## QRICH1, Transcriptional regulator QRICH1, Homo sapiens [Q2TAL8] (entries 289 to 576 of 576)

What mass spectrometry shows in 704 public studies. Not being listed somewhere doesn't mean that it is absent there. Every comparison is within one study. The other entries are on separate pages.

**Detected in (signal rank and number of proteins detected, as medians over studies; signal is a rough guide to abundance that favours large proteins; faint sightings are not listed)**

tumor pericytes  no. 2900 of 5600 (1 study)
LS1034 cells  no. 3400 of 7900 (1 study)
Calu-3 cells  no. 3300 of 7400 (2 studies, 2800 to 3800)
cultured adipocytes  no. 3000 of 6000 (1 study)
colorectal cancer organoids  no. 3100 of 6300 (2 studies, 3000 to 3100)
mature monocyte-derived dendritic cells (Homo sapiens with human herpesvirus 1)  no. 2400 of 3800 (1 study)
iPSC-derived podocytes  no. 2200 of 3400 (1 study)
Kasumi-1 cells  no. 2600 of 4500 (3 studies, 2100 to 2600)
iPSC-derived midbrain progenitor cells  no. 3200 of 6700 (1 study)
lung  no. 3800 of 9800 (2 studies, 3100 to 4600)
KG-1a cells  no. 3000 of 6000 (1 study)
MOLT-16 cells  no. 2200 of 3400 (1 study)
HBEC3-KT cells  no. 2600 of 4600 (1 study)
AC16 cells (Homo sapiens with Severe acute respiratory syndrome coronavirus 2)  no. 2600 of 4400 (1 study)
SNU-423 cells  no. 3200 of 6600 (1 study)
HK-2 cells (Homo sapiens with Severe acute respiratory syndrome coronavirus 2)  no. 2600 of 4300 (1 study)
monocyte-derived mature dendritic cells (Homo sapiens with Human alphaherpesvirus 1)  no. 2400 of 3900 (1 study)
iPSC-derived cardiomyocytes  no. 3100 of 6400 (4 studies, 2500 to 7000)
MM.1S cells  no. 3000 of 5900 (7 studies, 1200 to 3900)
trophoblast stem cells  no. 2800 of 5200 (2 studies, 2800 to 2900)
HEK293 Flp-In cells  no. 3600 of 8400 (1 study)
T2 cells  no. 2700 of 4700 (1 study)
liver endothelial cells  no. 3600 of 8400 (1 study)
monocyte-derived mature dendritic cells  no. 2400 of 3800 (1 study)
lung tumor  no. 3200 of 6600 (3 studies, 3200 to 4000)
RPTEC/TERT1 cells  no. 2500 of 4000 (1 study)
A549-hACE2 cells  no. 3200 of 6700 (1 study)
N/TERT keratinocytes  no. 2700 of 4700 (1 study)
OPM-2 cells  no. 3600 of 8100 (1 study)
mobilized peripheral blood CD34+ cells  no. 3600 of 8300 (1 study)
fibroblasts (Homo sapiens with Murine respirovirus)  no. 3400 of 7300 (1 study)
RD cells  no. 3500 of 7700 (2 studies)
MDA-MB-415 cells  no. 2500 of 4000 (1 study)
MRC-5 cells (Homo sapiens with Simian adenovirus Y25 with Severe acute respiratory syndrome coronavirus 2)  no. 3100 of 5900 (1 study)
MOLM-13 cells  no. 3100 of 5800 (3 studies, 1600 to 3900)
lung endothelial cells  no. 3700 of 8500 (1 study)
Ewing sarcoma xenograft tumors (Homo sapiens with Mus musculus)  no. 3000 of 5600 (1 study)
ovarian clear cell carcinoma cells  no. 3100 of 6100 (1 study)
MCF7 and T47D cells  no. 3400 of 7400 (1 study)
RH36 cells  no. 2600 of 4300 (1 study)
AML cells  no. 3100 of 5800 (4 studies, 2000 to 4500)
A549-hACE2 cells (Homo sapiens with Severe acute respiratory syndrome coronavirus 2)  no. 3300 of 6700 (1 study)
U-87 MG cells  no. 3600 of 7900 (2 studies, 3300 to 3800)
HEL cells  no. 3000 of 5500 (1 study)
A431 cells  no. 3600 of 8000 (2 studies, 2800 to 4400)
brain organoids (Homo sapiens with Oropouche virus)  no. 2900 of 5200 (1 study)
Burkitt lymphoma tumor  no. 2800 of 4900 (1 study)
JeKo-1 cells  no. 3000 of 5500 (1 study)
SK-N-BE(2)-C cells  no. 2800 of 4700 (1 study)
jejunal enteroids  no. 3300 of 6700 (1 study)
kidney endothelial cells  no. 3700 of 8500 (1 study)
H460 cells  no. 3300 of 6500 (1 study)
GP2d cells  no. 3200 of 6200 (1 study)
monocyte-derived mature dendritic cells (Homo sapiens with Human alphaherpesvirus 2)  no. 2500 of 3900 (1 study)
BJ-5ta cells  no. 3300 of 6400 (1 study)
glioblastoma cells  no. 3800 of 8700 (2 studies, 2100 to 5500)
KGN cells  no. 2600 of 4100 (1 study)
induced neurons  no. 3600 of 7600 (3 studies, 3500 to 3900)
Huh7 cells  no. 3500 of 7500 (8 studies, middle half 3000 to 4200)
JJN-3 cells  no. 3800 of 8400 (1 study)
colon mucosa  no. 2900 of 4900 (1 study)
blood outgrowth endothelial cells  no. 3800 of 8300 (1 study)
H441 cells  no. 3600 of 7700 (2 studies, 3200 to 4000)
HPNE cells  no. 2900 of 4900 (1 study)
bronchial epithelial cells  no. 3100 of 5500 (1 study)
IGROV1 cells  no. 3000 of 5200 (1 study)
CD4+ CAR-T cells  no. 3000 of 5100 (1 study)
NCI-H929 cells  no. 3900 of 8500 (1 study)
THP-1 macrophages  no. 3100 of 5500 (5 studies, 1300 to 3900)
Ramos cells  no. 3400 of 6600 (3 studies, 2700 to 4300)
HSMM-C3 cells  no. 2700 of 4100 (1 study)
cultured breast cell line  no. 3500 of 6900 (1 study)
LP-1 cells  no. 3800 of 8100 (1 study)
blastocyst  no. 3200 of 5800 (1 study)
Huh7 cells (Homo sapiens with Severe acute respiratory syndrome coronavirus 2)  no. 3700 of 7600 (1 study)
PSN1 cells  no. 4000 of 8900 (1 study)
leukemic stem/progenitor cells  no. 3700 of 7800 (1 study)
synovial membrane  no. 3500 of 7000 (1 study)
coronary artery smooth muscle cells  no. 2700 of 4000 (1 study)
RPE1 cells  no. 3000 of 5100 (2 studies, 2900 to 3100)
T-REx-293 cells  no. 3600 of 7100 (2 studies, 2600 to 4600)
gastric cancer cell lines  no. 3700 of 7500 (1 study)
cardiac endothelial cells  no. 3900 of 8400 (1 study)
AGS cells  no. 3400 of 6400 (2 studies, 2800 to 4100)
astrocytes (Homo sapiens with Human immunodeficiency virus 1 with Severe acute respiratory syndrome coronavirus 2)  no. 3200 of 5600 (1 study)
dermal lymphatic endothelial cells  no. 2900 of 4600 (1 study)
bronchial epithelial cells (Homo sapiens with Severe acute respiratory syndrome-related coronavirus)  no. 3200 of 5400 (1 study)
MEG-01 cells  no. 3700 of 7300 (2 studies, 3200 to 4100)
bone marrow plasma cells  no. 3000 of 4900 (2 studies, 2500 to 3600)
SK-OV-3 cells  no. 3000 of 4800 (1 study)
bronchial epithelial cells (Homo sapiens with Severe acute respiratory syndrome coronavirus 2)  no. 3200 of 5400 (1 study)
monocytes  no. 2700 of 3900 (1 study)
articular chondrocytes  no. 3700 of 7200 (1 study)
AML blasts  no. 3300 of 5800 (2 studies, 2300 to 4300)
mature monocyte-derived dendritic cells (Homo sapiens with human herpesvirus 2)  no. 2700 of 3800 (1 study)
UT-7 cells  no. 3300 of 5900 (1 study)
ES-2 cells  no. 3000 of 4800 (1 study)
WM239A cells  no. 3700 of 7200 (1 study)
fibroblasts  no. 3700 of 7300 (3 studies, 3500 to 3900)
THP-1 cells (Homo sapiens with Semliki Forest virus)  no. 3100 of 4900 (1 study)
skin fibroblasts  no. 3000 of 4900 (2 studies, 2500 to 3600)
umbilical vein endothelial cells  no. 3400 of 5900 (3 studies, 2900 to 3600)
choroid plexus organoids  no. 3500 of 6300 (1 study)
kidney tubular epithelial cells  no. 4200 of 9200 (1 study)
JHOC-5 cells  no. 3600 of 6900 (2 studies, 3400 to 3900)
breast  no. 3400 of 5900 (1 study)
HT-29 cells  no. 4000 of 8300 (4 studies, 3200 to 4400)
astrocytes (Homo sapiens with Severe acute respiratory syndrome coronavirus 2)  no. 3300 of 5600 (1 study)
AMO-1 cells  no. 3200 of 5300 (1 study)
organotypic epidermis  no. 3600 of 6700 (1 study)
HepG2 cells  no. 3800 of 7400 (14 studies, middle half 2700 to 4300)
T cells  no. 3200 of 5300 (2 studies, 2800 to 3600)
Hep3B2.1-7 cells  no. 3600 of 6600 (1 study)
SW1990 cells  no. 3700 of 7000 (1 study)
A673 cells  no. 3400 of 5900 (2 studies, 3400 to 3500)
stem cell-derived islets  no. 3100 of 4700 (1 study)
pancreatic cancer cells  no. 3800 of 7000 (2 studies, 3200 to 4400)
OVCAR-3 cells  no. 4200 of 8700 (2 studies, 3900 to 4500)
retinal pigment epithelium  no. 3800 of 7100 (1 study)
keratinocytes  no. 3000 of 4500 (2 studies, 2700 to 3300)
SW620 cells  no. 3700 of 6800 (3 studies, 2900 to 3800)
astrocytes  no. 3400 of 5600 (1 study)
iPSC-derived macrophages  no. 3900 of 7200 (2 studies, 3400 to 4300)
colon organoids  no. 3900 of 7500 (1 study)
exocrine pancreas parenchyma  no. 3500 of 5900 (1 study)
NIH:OVCAR-3 cells  no. 3200 of 4900 (1 study)
Capan-2 cells  no. 3200 of 4900 (1 study)
HFF-1 cells  no. 3300 of 5400 (3 studies, 2800 to 4600)
LS174T cells  no. 3500 of 6000 (1 study)
LPS141 cells  no. 3700 of 6600 (1 study)
neural stem cells  no. 4200 of 8400 (2 studies, 2500 to 5900)
dental pulp stem cells  no. 3000 of 4400 (1 study)
foreskin fibroblasts  no. 3900 of 7200 (1 study)
white matter  no. 3800 of 6900 (1 study)
LGG275 astrocytoma cells  no. 3400 of 5300 (1 study)
tonsil  no. 3300 of 5000 (1 study)
TT cells  no. 4200 of 8100 (1 study)
UM-UC-3 cells  no. 3400 of 5200 (1 study)
myotubes  no. 3300 of 4800 (1 study)
pancreatic tumor  no. 4300 of 8200 (2 studies, 3600 to 5000)
H1299 cells  no. 4100 of 7500 (2 studies, 3800 to 4400)
HFFF-TERT fibroblasts (Homo sapiens with Human betaherpesvirus 5)  no. 4000 of 7000 (2 studies, 3200 to 4800)
dermal fibroblasts  no. 3800 of 6200 (4 studies, 3400 to 5400)
kidney tubulointerstitium  no. 4000 of 6800 (1 study)
kidney cortex  no. 3800 of 6200 (1 study)
microglia  no. 4100 of 7200 (1 study)
Caco-2 cells (Homo sapiens with Severe acute respiratory syndrome coronavirus 2)  no. 3500 of 5200 (3 studies, 2300 to 3800)
CD8+ CAR-T cells  no. 3900 of 6400 (1 study)
prefrontal cortex  no. 4500 of 8500 (1 study)
melanoma  no. 4200 of 7400 (2 studies, 3600 to 4800)
OVSAHO cells  no. 3500 of 5000 (1 study)
liver sinusoidal endothelial cells  no. 4100 of 6800 (1 study)
KURAMOCHI cells  no. 3500 of 5100 (1 study)
pancreas  no. 4000 of 6300 (2 studies, 3600 to 4300)
HFFF-TERT fibroblasts (Homo sapiens with human cytomegalovirus)  no. 3800 of 5800 (1 study)
A-498 cells  no. 4300 of 7400 (1 study)
colon  no. 3800 of 5600 (2 studies, 2900 to 4600)
jejunal mucosa  no. 4000 of 6400 (1 study)
QBI-293 cells  no. 4200 of 7000 (1 study)
iPSC-derived astrocytes  no. 4200 of 6900 (2 studies, 4000 to 4400)
esophagus  no. 3900 of 6000 (1 study)
head and neck squamous cell carcinoma tumor  no. 4900 of 9200 (1 study)
IMR-90 cells  no. 4400 of 7500 (1 study)
fibroblasts (Homo sapiens with human cytomegalovirus)  no. 4100 of 6600 (1 study)
placenta barrier model  no. 4300 of 7000 (1 study)
jejunal enterocytes  no. 4100 of 6200 (1 study)
differentiated neural progenitor cells  no. 4100 of 5900 (1 study)
granulosa cells  no. 4000 of 5700 (1 study)
HFFF2 cells  no. 4300 of 6700 (1 study)
HFFF2 cells (Homo sapiens with Human betaherpesvirus 5)  no. 4400 of 6800 (1 study)
midbrain organoids  no. 4200 of 6300 (1 study)
brain  no. 4300 of 6300 (1 study)
MD55A3 cells  no. 4700 of 7700 (1 study)
pancreatic neuroendocrine neoplasm  no. 4500 of 7000 (1 study)
EBC-1 cells  no. 4600 of 7100 (1 study)
prostate cancer organoids  no. 4600 of 7100 (1 study)
BE(2)-C cells  no. 4800 of 7400 (1 study)
liver metastasis  no. 4700 of 7000 (1 study)
exocrine pancreas  no. 4700 of 6700 (1 study)
pancreatic islets  no. 4800 of 6900 (1 study)

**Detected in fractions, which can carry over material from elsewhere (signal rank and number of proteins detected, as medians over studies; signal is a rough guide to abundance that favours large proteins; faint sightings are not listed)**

SHEP21N cells, membranes  no. 860 of 3200 (1 study)
naive pluripotent stem cells, chromatin  no. 1300 of 5600 (1 study)

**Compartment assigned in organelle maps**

cytosol  U2OS cells, SGBS adipocytes, iNeurons, CFBE41o- cells, A549 cells
nucleus  NCI-H1568 cells, NCI-H1975 cells, NCI-H2009 cells, NCI-H727 cells, SGBS preadipocytes

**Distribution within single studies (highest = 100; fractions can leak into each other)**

SET-2 cells 100, THP-1 cells 97, RS4;11 cells 93, MM6 cells 88, down to UT-7 cells 43
RPMI-7951 cells 100, A375 cells 81, G-361 cells 69, SH-4 cells 55, down to SK-MEL-3 cells 44
HEK293T cells 100, Jurkat cells 76, SK-N-AS cells 49, CAL-33 cells 44
HLE cells 100, SNU-182 cells 90, Huh7 cells 88, HuH-1 cells 85, down to SNU-387 cells 41
BLM cells 100, LPS141 cells 98, SK-MEL-147 cells 85, NCI-H1975 cells 84, down to Jurkat cells 37
HPAC cells 100, MIA PaCa-2 cells 91, AsPC-1 cells 82, Panc 10.05 cells 61, down to SW1990 cells 39
HLE cells 100, SNU-182 cells 89, Huh7 cells 88, HuH-1 cells 86, down to SNU-387 cells 40

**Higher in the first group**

human 22Rv1 prostate cancer cells vs human RWPE-1 benign prostate epithelial cells; 22Rv1 prostate cancer cells vs benign RWPE-1 cells, both in MEM: 2-fold (n=3)
crude chromatin fraction of human HEK293 cells; heat shock vs control: 6.2-fold (n=3)
crude chromatin fraction of human HEK293 cells; heat shock followed by recovery vs control: 4.5-fold (n=3)
human induced pluripotent stem cells 201B7 vs human dermal fibroblasts HDF1388 in culture; iPSC 201B7 vs parental dermal fibroblasts: 2.4-fold (n=3)
human KGN granulosa tumor cells; PUM2 siRNA vs non-targeting siRNA: 1.5-fold (n=3)
liver tissue from patients with hepatocellular carcinoma; hepatocellular carcinoma tumor vs adjacent non-tumor tissue: 2.6-fold (n=124)
human LNCaP prostate cancer cells vs human RWPE-1 benign prostate epithelial cells; LNCaP prostate cancer cells vs benign RWPE-1 cells, both in MEM: 1.6-fold (n=3)
human PaTu-8902 pancreatic cancer cells; 5 uM brequinar (7 days) vs DMSO: 1.6-fold (n=3)
human SH-SY5Y neuroblastoma cells; retinoic acid (7 days) vs vehicle: quantified only in RA 7 d (n=3)
human SH-SY5Y neuroblastoma cells; differentiated vs undifferentiated, wild type: 1.5-fold (n=3)

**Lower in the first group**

human 1BR3-hTERT immortalized fibroblasts; 6 Gy irradiation (48 h) vs untreated, in PBRM1 knockout cells: 1.3-fold (n=2)
migrasomes purified from human 786-O renal carcinoma cells; ITM2B knockdown vs control: 1.5-fold (n=3)
human A1847 ovarian cancer cells; dBET6-resistant vs parental: 1.5-fold (n=4)
human A549 cells; PR8 virus with NS1 F103/M106 infection vs mock: 1.6-fold (n=6)
human A549-ACE2 cells; SARS-CoV-2 infection (24 h) vs mock: 2-fold (n=4)
10-week cortical organoids differentiated from human induced pluripotent stem cells vs human induced pluripotent stem cells (UCLiOO017-A-1 line); cortical organoids (IDMA medium) vs undifferentiated iPSCs: 2.5-fold (n=3)
10-week cortical organoids differentiated from human induced pluripotent stem cells vs human induced pluripotent stem cells (UCLiOO017-A-1 line); cortical organoids (BrainPhys medium) vs undifferentiated iPSCs: 7.4-fold (n=3)
patient-derived GNS166 glioma stem cells cultured as adherent neural stem cell cultures; 5 µM FRB44 vs untreated: 2.1-fold (n=4)
patient-derived GNS166 glioma stem cells cultured as adherent neural stem cell cultures; 5 µM FRB56 vs untreated: 1.9-fold (n=4)
human HEK293T cells; cPDS vs untreated: 1.5-fold (n=5)
human HEK293T cells; MG132 vs DMSO in cysteine-free medium: 1.8-fold (n=4)
human HEK293T cells; MLN4924 vs DMSO in cysteine-free medium: 1.7-fold (n=4)
human HMC3 microglial cells; narciclasine (24 h) vs DMSO: 3.1-fold (n=3)
human HMC3 microglial cells; Torin2 (24 h) vs DMSO: 2.2-fold (n=3)
proliferative early-passage human IMR90 lung fibroblasts; DMAG-17 (3 days) vs untreated: 3.5-fold (n=3)
human hiPSC-derived Ngn2-induced neurons vs human hiPSCs; Ngn2-induced neurons (18 days) vs hiPSCs: 2.2-fold (n=2)
H9 human embryonic stem cells differentiating into induced neurons by NGN2 induction; day 1 vs day 0 of neuronal differentiation: 1.4-fold (n=2)
H9 human embryonic stem cells differentiating into induced neurons by NGN2 induction; day 2 vs day 0 of neuronal differentiation: 1.6-fold (n=2)
H9 human embryonic stem cells differentiating into induced neurons by NGN2 induction; day 4 vs day 0 of neuronal differentiation: 1.5-fold (n=2)
H9 human embryonic stem cells differentiating into induced neurons by NGN2 induction; day 6 vs day 0 of neuronal differentiation: 1.5-fold (n=2); this study has 4 more such comparisons
human iPSC-derived NGN2-induced glial-free excitatory neurons (igNeurons) differentiated from iPSCs; 9 days of differentiation vs undifferentiated iPSCs: 2.8-fold (n=3)
human iPSC-derived NGN2-induced glial-free excitatory neurons (igNeurons) differentiated from iPSCs; day 40 neurons vs undifferentiated iPSCs: 2.6-fold (n=3)
human iPSC-derived cells carrying doxycycline-inducible NGN2, cultured feeder-free; day 7 of neuronal induction vs undifferentiated iPSCs: 1.8-fold (n=3)
human iPSC-derived cells carrying doxycycline-inducible NGN2, cultured feeder-free; day 14 of neuronal induction vs undifferentiated iPSCs: 1.9-fold (n=3)
human iPSC-derived cardiomyocytes; day 60 vs day 5 of maturation, wild type: 3.1-fold (n=3)
human induced pluripotent stem cells differentiated into keratinocytes in culture; day 17 of differentiation vs day 0: 1.7-fold (n=5)
human KOLF2.1J iPSCs differentiated into neurons in culture; day 7 of neuronal differentiation vs undifferentiated iPSCs: 2.5-fold (n=5)
human KOLF2.1J iPSCs differentiated into neurons in culture; day 10 of neuronal differentiation vs undifferentiated iPSCs: 2.4-fold (n=5)
human KOLF2.1J iPSCs differentiated into neurons in culture; day 14 of neuronal differentiation vs undifferentiated iPSCs: 2-fold (n=5)
human KOLF2.1J iPSCs differentiated into neurons in culture; day 21 of neuronal differentiation vs undifferentiated iPSCs: 3.4-fold (n=5)
human KOLF2.1J iPSCs differentiated into neurons in culture; day 28 of neuronal differentiation vs undifferentiated iPSCs: 3.2-fold (n=5)
human NGN3-inducible iPSC-derived neurons (NGN3m line) differentiated in culture; day 5 vs day 0 of doxycycline-induced NGN3 differentiation: 2.6-fold (n=3)
human NGN3-inducible iPSC-derived neurons (NGN3m line) differentiated in culture; day 5 vs day 3 of doxycycline-induced NGN3 differentiation: 2.3-fold (n=3)
human Ff-I01 iPSCs differentiated into hepatocyte-like cells in 2D culture; day 4 of differentiation vs day 0 iPSCs: 1.6-fold (n=2)
human Ff-I01 iPSCs differentiated into hepatocyte-like cells in 2D culture; day 7 of differentiation vs day 0 iPSCs: 1.4-fold (n=3)
human Ff-I01 iPSCs differentiated into hepatocyte-like cells in 2D culture; day 9 of differentiation vs day 0 iPSCs: 1.6-fold (n=3)
human Ff-I01 iPSCs differentiated into hepatocyte-like cells in 2D culture; day 11 of differentiation vs day 0 iPSCs: 2-fold (n=3); this study has 3 more such comparisons
NP-40-soluble proteins of human K562 cells; heat shock (0 h recovery) vs mock shock: 1.6-fold (n=3)
NP-40-soluble proteins of human K562 cells; heat shock (1 h recovery) vs mock shock: 1.5-fold (n=3)
immortalized human KM155C25 skeletal muscle satellite cells; differentiation day 3 (72 h) vs proliferating myoblasts (day -1): 1.4-fold (n=3)
immortalized human KM155C25 skeletal muscle satellite cells; differentiation day 4 (96 h) vs proliferating myoblasts (day -1): 1.5-fold (n=3)
human LUHMES cells differentiated towards neurons in culture; day 15 of differentiation vs day 0, wild type: 1.6-fold (n=3)
human MDA-MB-231 breast cancer cells; palbociclib (7 days) vs DMSO, in serum-containing medium: 1.8-fold (n=2)
human MDA-MB-231 breast cancer cells; palbociclib (7 days) vs DMSO, serum-free medium for the last 24 h: 1.6-fold (n=3)
serum-free culture medium of human MDA-MB-231 breast cancer cells; palbociclib (7 days) vs DMSO: 1.4-fold (n=3)
human MDA-MB-231 breast cancer cells; actinomycin D (18 h) vs untreated: 1.9-fold (n=5)
human MO3.13 oligodendroglial cell line; PMA (96 h) vs untreated: 1.6-fold (n=3)
human MOLM-14 acute myeloid leukemia cells; 100 nM crenolanib vs DMSO control: 1.5-fold (n=3)
primary human myotubes differentiated in culture from skeletal muscle myoblasts in serum-free medium; day 10 vs day 1 of differentiation, without IGF1: 1.6-fold (n=4)
primary human myotubes differentiated in culture from skeletal muscle myoblasts in serum-free medium; day 10 vs day 1 of differentiation, with IGF1: 2.7-fold (n=4)
pancreatic cells differentiated in vitro from human embryonic stem cell line HUES8; day 59 duct-like organoids vs day 13 pancreatic progenitors: 1.3-fold (n=3)
human ReNcell neural stem cells differentiated into neurons; day 8 vs day 0 of neuronal induction, 2D culture: 1.3-fold (n=2)
human ReNcell neural stem cells differentiated into neurons; day 18 vs day 0 of neuronal induction, 2D culture: 1.6-fold (n=2)
human RPE1 cells arrested in G1 with palbociclib; palbociclib 6 days vs 2 days: 1.3-fold (n=3)
human SH-SY5Y neuroblastoma cells; retinoic acid in 10% FBS for 6 days vs undifferentiated: 1.5-fold (n=3)
human SH-SY5Y neuroblastoma cells; retinoic acid then retinoic acid plus TPA in 10% FBS for 6 days vs undifferentiated: 1.5-fold (n=3)
human SH-SY5Y neuroblastoma cells; differentiation for 10 days vs undifferentiated, wild type: 1.6-fold (n=3)
human SUM159 breast cancer cells; MZ1-resistant vs parental: 1.8-fold (n=4)
PMA-differentiated human THP-1 macrophages vs human THP-1 cells; PMA-differentiated M0 macrophages vs undifferentiated THP-1 monocytes: 1.8-fold (n=3)
tissue-engineered human veins; reconditioning with whole blood vs decellularized: 1.5-fold (n=15)

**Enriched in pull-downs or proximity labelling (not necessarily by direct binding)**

anti-FLAG pull-downs from human 293 cells transfected with FLAG-AK2 vs anti-FLAG pull-downs from human 293 cells transfected with empty vector; FLAG-AK2 pull-down vs empty vector pull-down, both SDA crosslinked in cells: 2.3-fold (n=3)
streptavidin pull-downs of biotinylated proteins from human A375 melanoma cells expressing miniTurbo-tagged SOX10 vs streptavidin pull-downs of biotinylated proteins from human A375 melanoma cells expressing nuclear-localized miniTurbo; N-terminal miniTurbo-SOX10 pull-down vs NLS-miniTurbo control: quantified only in mT-SOX10 (n=3)
anti-RING1B pull-downs from human fibroblasts vs anti-IgG pull-downs from human fibroblasts; RING1B pull-down vs IgG control, cycling cells: quantified only in Cycling RING1B (n=3)
anti-RING1B pull-downs from human fibroblasts vs anti-IgG pull-downs from human fibroblasts; RING1B pull-down vs IgG control, quiescent cells: quantified only in Quiescent RING1B (n=3)
BioID streptavidin pull-downs of BirA*-GR from human Flp-In T-REx 293 cells vs streptavidin pull-downs of BirA* control from human Flp-In T-REx 293 cells; BirA*-GR pull-down vs BirA* alone, both with dexamethasone: 4.7-fold (n=2)
Strep affinity pull-downs from human HEK293T cells; TwinStrep-AMPK alpha1 pull-down vs vector control pull-down: 4-fold (n=3)
anti-GFP chromatin pull-downs from human HEK293T cells with doxycycline-induced GFP-tagged protein; ZBTB11-GFP pull-down vs GFP alone: quantified only in ZBTB11-GFP (n=2)
BioID streptavidin pull-downs from human HEK293T cells; TRMT112-BirA* pull-down vs BirA* alone: 4.3-fold (n=5)
BioID streptavidin pull-downs from human HEK293T cells; TRMT112-BirA* pull-down vs eGFP-BirA*: 2.8-fold (n=5)
streptavidin pull-downs of biotinylated proteins from human HEK293T cells expressing miniTurbo fusions; MAFG miniTurbo pull-down (DMSO) vs NLS-miniTurbo control: 18-fold (n=2)
streptavidin pull-downs of biotinylated proteins from human HEK293T cells expressing miniTurbo fusions; ZNF746 miniTurbo pull-down (DMSO) vs NLS-miniTurbo control: quantified only in ZNF746 DMSO (n=3)
streptavidin pull-downs of biotinylated proteins from live human HEK293T cells expressing APEX2 constructs; APEX2-lamin A fusion vs free APEX2: 2.8-fold (n=4)
ChIP pull-downs of crosslinked chromatin from human Jurkat cells; MYB ChIP vs IgG ChIP, both dTAG-treated: quantified only in dTAG MYB (n=4)
neutravidin pull-downs of biotinylated proteins from human NB4 cells expressing BirA ligase; C/EBPα p30-BirA vs BirA alone: 3.1-fold (n=4)
streptavidin pull-downs from human U2OS cell lines stably expressing TurboID constructs; TurboID-PML wild type vs TurboID alone: quantified only in PML WT (n=3)
streptavidin pull-downs from human U2OS cell lines stably expressing TurboID constructs; TurboID-PML 3MAS mutant vs TurboID alone: quantified only in PML 3MAS (n=3)
streptavidin pull-downs from human U2OS cells expressing myc-BirA* constructs; myc-BirA*-TLE3 proximity labelling vs myc-BirA* alone: 16-fold (n=2)
RIME chromatin pull-downs from human VCaP cells; SUMO2/3 pull-down vs IgG control pull-down, vehicle-treated: 22-fold (n=3)
RIME chromatin pull-downs from human VCaP cells; AR pull-down vs normal rabbit serum control pull-down, both with DHT for 2 h: quantified only in AR DMSO DHT (n=3)

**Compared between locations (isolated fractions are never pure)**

Homo sapiens; fibroblasts vs iPSCs: 1.6-fold lower (n=3)
Homo sapiens; foreskin fibroblasts vs H9 embryonic stem cells: 1.4-fold lower (n=3)
Homo sapiens; foreskin fibroblasts vs HS980 embryonic stem cells: 1.3-fold lower (n=3)
Homo sapiens HEK293F cells; nuclear fraction vs cytoplasmic fraction: 2.7-fold higher (n=4)
Homo sapiens; HT-29 cells vs iPSCs: 1.6-fold lower (n=3)
Homo sapiens; RKO cells vs iPSCs: 1.5-fold lower (n=3)

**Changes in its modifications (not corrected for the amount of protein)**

K246 ubiquitination (GlyGly-Lys) (Q2TAL8): human A549-ACE2 cells; SARS-CoV-2 infection (24 h) vs mock: 2.1-fold lower (n=4)
S345 phosphorylation (Q2TAL8): CMAS knockout THP-1 macrophages stimulated with LPS; lipid-tethered Siglec-9 glycopolypeptide vs vehicle, both with LPS for 5 min: 1.7-fold higher (n=3)